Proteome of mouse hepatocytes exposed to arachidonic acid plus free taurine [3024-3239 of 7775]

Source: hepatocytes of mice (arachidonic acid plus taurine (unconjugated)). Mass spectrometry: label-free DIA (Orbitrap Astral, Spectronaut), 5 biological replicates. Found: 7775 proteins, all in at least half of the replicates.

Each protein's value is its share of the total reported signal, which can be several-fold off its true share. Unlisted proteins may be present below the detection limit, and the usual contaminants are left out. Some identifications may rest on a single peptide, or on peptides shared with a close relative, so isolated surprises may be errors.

3024. Vps45 [P97390] | 13 ppm
3025. Mapk1 [P63085] | 13 ppm
3026. Dis3 [Q9CSH3] | 13 ppm
3027. Thoc6 [Q5U4D9] | 13 ppm
3028. Abcg5 [Q99PE8] | 13 ppm
3029. Luc7l2 [Q7TNC4] | 13 ppm
3030. Q80WR5 – UPF0688 protein C1orf174 homolog | 13 ppm
3031. Cmtm4 [Q8CJ61] | 13 ppm
3032. Eny2 [Q9JIX0] | 13 ppm
3033. Tbc1d15 [Q9CXF4] | 13 ppm
3034. Atg7 [Q9D906] | 13 ppm
3035. Itprid2 [Q922B9] | 13 ppm
3036. Ccdc134 [Q8C7V8] | 13 ppm
3037. Ccny [Q8BGU5] | 13 ppm
3038. Qrsl1 [Q9CZN8] | 13 ppm
3039. Akap17a [A0AAA9WW07] | 13 ppm
3040. Ece1 [Q4PZA2] | 13 ppm
3041. Spryd7 [Q3TFQ1] | 13 ppm
3042. Uqcc4 [Q6RUT7] | 13 ppm
3043. Rad50 [P70388] | 13 ppm
3044. Rnmt [Q9D0L8] | 13 ppm
3045. Kctd10 [Q922M3] | 13 ppm
3046. Cdk11b [P24788] | 13 ppm
3047. Dera [Q91YP3] | 13 ppm
3048. Dpagt1 [P42867] | 13 ppm
3049. Wdr18 [Q4VBE8] | 13 ppm
3050. Tfrc [Q62351] | 13 ppm
3051. Tuba1c [P68373] | 13 ppm
3052. Ahcyl1 [Q80SW1] | 13 ppm
3053. Nup58 [Q8R332] | 13 ppm
3054. Golga7 [Q91W53] | 13 ppm
3055. Uqcc1 [Q9CWU6] | 13 ppm
3056. Pusl1 [A2ADA5] | 13 ppm
3057. Use1 [Q9CQ56] | 13 ppm
3058. Gprin3 [Q8BWS5] | 13 ppm
3059. Cwc15 [Q9JHS9] | 13 ppm
3060. Bdh2 [Q8JZV9] | 13 ppm
3061. Aip [O08915] | 13 ppm
3062. Gorasp1 [Q91X51] | 13 ppm
3063. Atm [Q62388] | 13 ppm
3064. Sema4g [Q9WUH7] | 13 ppm
3065. Dop1b [Q3UHQ6] | 13 ppm
3066. Larp4b [Q6A0A2] | 13 ppm
3067. Sdr42e1 [Q9D665] | 13 ppm
3068. Fam3c [Q91VU0] | 13 ppm
3069. Stat5a [P42230] | 13 ppm
3070. Cdc42ep1 [Q91W92] | 13 ppm
3071. Ppp1r10 [Q80W00] | 13 ppm
3072. Nat8f7 [E0CYR6] | 13 ppm
3073. Dusp3 [Q9D7X3] | 13 ppm
3074. Sntb2 [Q61235] | 13 ppm
3075. Pycr3 [Q9DCC4] | 13 ppm
3076. Hspa14 [Q99M31] | 13 ppm
3077. Gchfr [P99025] | 13 ppm
3078. Fyttd1 [Q91Z49] | 13 ppm
3079. Wars2 [Q9CYK1] | 13 ppm
3080. Gtpbp8 [Q9CY28] | 13 ppm
3081. Trip12 [G5E870] | 13 ppm
3082. Zfyve1 [Q810J8] | 13 ppm
3083. Ddc [O88533] | 13 ppm
3084. Dst [Q91ZU6] | 13 ppm
3085. Nckap1 [P28660] | 13 ppm
3086. Oxld1 [Q9CR10] | 13 ppm
3087. Stx5 [Q8K1E0] | 13 ppm
3088. Tfr2 [Q9JKX3] | 13 ppm
3089. Memo1 [Q91VH6] | 13 ppm
3090. Ttyh2 [Q3TH73] | 13 ppm
3091. Thoc7 [Q7TMY4] | 13 ppm
3092. Tmem208 [Q9CR96] | 13 ppm
3093. Lgals8 [Q9JL15] | 13 ppm
3094. Gnpat [P98192] | 13 ppm
3095. Atp7b [Q64446] | 13 ppm
3096. Szt2 [A2A9C3] | 13 ppm
3097. Lyrm7 [Q9DA03] | 13 ppm
3098. Pfkm [P47857] | 13 ppm
3099. Ank3 [G5E8K5] | 13 ppm
3100. Trappc8 [A0A286YCX6] | 13 ppm
3101. Llgl2 [Q3TJ91] | 13 ppm
3102. Pqbp1 [Q91VJ5] | 13 ppm
3103. Nol11 [Q8BJW5] | 13 ppm
3104. Siglec1 [Q62230] | 13 ppm
3105. Polr2k [Q63871] | 13 ppm
3106. Prrc2c [Q3TLH4] | 13 ppm
3107. Utp4 [Q8R2N2] | 13 ppm
3108. Kank1 [E9Q238] | 13 ppm
3109. Napg [Q9CWZ7] | 13 ppm
3110. Stag2 [O35638] | 13 ppm
3111. Snx6 [Q6P8X1] | 13 ppm
3112. Ogt [Q8CGY8] | 13 ppm
3113. Cldn1 [O88551] | 13 ppm
3114. Gatb [Q99JT1] | 13 ppm
3115. C1galt1 [Q9JJ06] | 13 ppm
3116. Pwp2 [Q8BU03] | 13 ppm
3117. Cdc73 [Q8JZM7] | 13 ppm
3118. Gigyf2 [Q6Y7W8] | 13 ppm
3119. Sumf1 [Q8R0F3] | 13 ppm
3120. Tollip [Q9QZ06] | 13 ppm
3121. Q5EBG8 – Uncharacterized protein C1orf50 homolog | 13 ppm
3122. Las1l [A2BE28] | 13 ppm
3123. Htatsf1 [Q8BGC0] | 13 ppm
3124. Atxn2 [O70305] | 12 ppm
3125. Tjp3 [Q9QXY1] | 12 ppm
3126. Vps25 [Q9CQ80] | 12 ppm
3127. Adgrl2 [Q8JZZ7] | 12 ppm
3128. Dcaf8 [Q8N7N5] | 12 ppm
3129. Pes1 [Q9EQ61] | 12 ppm
3130. Rfk [Q8CFV9] | 12 ppm
3131. Rbm3 [O89086] | 12 ppm
3132. Mtrf1l [Q8BJU9] | 12 ppm
3133. Osbp [Q3B7Z2] | 12 ppm
3134. Nudt6 [Q8CH40] | 12 ppm
3135. Enpp4 [Q8BTJ4] | 12 ppm
3136. Cdc37 [Q61081] | 12 ppm
3137. Hamp2 [Q80T19] | 12 ppm
3138. Smarca2 [Q6DIC0] | 12 ppm
3139. Llgl1 [Q80Y17] | 12 ppm
3140. Clasp2 [Q8BRT1] | 12 ppm
3141. Pigk [Q9CXY9] | 12 ppm
3142. Hdgfl2 [Q3UMU9] | 12 ppm
3143. Cadm1 [Q8R5M8] | 12 ppm
3144. Top3b [Q9Z321] | 12 ppm
3145. Nup37 [Q9CWU9] | 12 ppm
3146. Fkbp3 [Q62446] | 12 ppm
3147. Ncbp1 [Q3UYV9] | 12 ppm
3148. Fastkd5 [Q7TMV3] | 12 ppm
3149. Cog7 [Q3UM29] | 12 ppm
3150. Adsl [P54822] | 12 ppm
3151. Il1r1 [P13504] | 12 ppm
3152. Slc20a2 [Q80UP8] | 12 ppm
3153. Prl7c1 [Q9CRB5] | 12 ppm
3154. Mff [Q6PCP5] | 12 ppm
3155. Irf3 [P70671] | 12 ppm
3156. Nhlrc3 [Q8CCH2] | 12 ppm
3157. Pitpnb [P53811] | 12 ppm
3158. Gale [Q8R059] | 12 ppm
3159. Mblac2 [Q8BL86] | 12 ppm
3160. Ankrd17 [Q99NH0] | 12 ppm
3161. Foxk1 [P42128] | 12 ppm
3162. Parva [Q9EPC1] | 12 ppm
3163. Rbp1 [Q00915] | 12 ppm
3164. Sirt4 [Q8R216] | 12 ppm
3165. Usp7 [Q6A4J8] | 12 ppm
3166. Ebna1bp2 [Q9D903] | 12 ppm
3167. Metap1 [Q8BP48] | 12 ppm
3168. Exosc8 [Q9D753] | 12 ppm
3169. Csrp3 [P50462] | 12 ppm
3170. Bckdk [O55028] | 12 ppm
3171. Drg2 [Q9QXB9] | 12 ppm
3172. Rhbdd1 [Q8BHC7] | 12 ppm
3173. Wdr82 [Q8BFQ4] | 12 ppm
3174. Relch [Q148V7] | 12 ppm
3175. Ttc7a [Q8BGB2] | 12 ppm
3176. Ppp1r7 [Q3UM45] | 12 ppm
3177. Map2k3 [O09110] | 12 ppm
3178. Smarcb1 [Q9Z0H3] | 12 ppm
3179. Elac2 [Q80Y81] | 12 ppm
3180. Ppp6c [Q9CQR6] | 12 ppm
3181. Fam98c [E9PYD1] | 12 ppm
3182. Raver1 [Q9CW46] | 12 ppm
3183. Tspan9 [Q8BJU2] | 12 ppm
3184. Ttc13 [A0A1L1SSC7] | 12 ppm
3185. Nol6 [Q8R5K4] | 12 ppm
3186. Gmppa [Q922H4] | 12 ppm
3187. Serpinh1 [P19324] | 12 ppm
3188. Erc1 [Q99MI1] | 12 ppm
3189. Max [P28574] | 12 ppm
3190. Dnajc30 [P59041] | 12 ppm
3191. Chid1 [Q922Q9] | 12 ppm
3192. Wdr33 [Q8K4P0] | 12 ppm
3193. Sult2a5 [K7N6K9] | 12 ppm
3194. Endod1 [Q8C522] | 12 ppm
3195. Cnbp [P53996] | 12 ppm
3196. Gnpda1 [O88958] | 12 ppm
3197. Palmd [Q9JHU2] | 12 ppm
3198. Saraf [Q8R3Q0] | 12 ppm
3199. Prkaa2 [Q8BRK8] | 12 ppm
3200. Eva1a [Q91WM6] | 12 ppm
3201. Bfar [Q8R079] | 12 ppm
3202. Sult2a1 [P52843] | 12 ppm
3203. Zfpl1 [Q9DB43] | 12 ppm
3204. Tstd1 [E9PY03] | 12 ppm
3205. Galt [Q03249] | 12 ppm
3206. Rcn2 [Q8BP92] | 12 ppm
3207. Nherf2 [Q9JHL1] | 12 ppm
3208. Arfgef2 [A2A5R2] | 12 ppm
3209. Phldb2 [Q8K1N2] | 12 ppm
3210. Cyb5r1 [Q9DB73] | 12 ppm
3211. Ifih1 [Q8R5F7] | 12 ppm
3212. Ormdl1 [Q921I0] | 12 ppm
3213. Phkg2 [Q9DB30] | 12 ppm
3214. C1rl [Q3UZ09] | 12 ppm
3215. Cnot1 [Q6ZQ08] | 12 ppm
3216. Nbas [E9Q411] | 12 ppm
3217. Mthfd2 [P18155] | 12 ppm
3218. Alg3 [Q8K2A8] | 12 ppm
3219. Gstm7 [Q80W21] | 12 ppm
3220. Triap1 [Q9D8Z2] | 12 ppm
3221. Nptn [P97300] | 12 ppm
3222. Abhd2 [Q9QXM0] | 12 ppm
3223. Uqcc2 [Q9CQY6] | 12 ppm
3224. Mocos [Q14CH1] | 12 ppm
3225. Cops8 [Q8VBV7] | 12 ppm
3226. Slc17a4 [Q5NCM1] | 12 ppm
3227. Mta1 [Q8K4B0] | 12 ppm
3228. Gps1 [Q99LD4] | 12 ppm
3229. Uck1 [P52623] | 12 ppm
3230. Crkl [P47941] | 12 ppm
3231. Wdr5 [P61965] | 12 ppm
3232. Tom1 [O88746] | 12 ppm
3233. Tcof1 [O08784] | 12 ppm
3234. Rab11fip1 [Q9D620] | 12 ppm
3235. Myo1e [E9Q634] | 12 ppm
3236. Ppan [Q91YU8] | 12 ppm
3237. Aldh16a1 [Q571I9] | 12 ppm
3238. C1galt1c1 [Q9JMG2] | 12 ppm
3239. Tk2 [Q9R088] | 12 ppm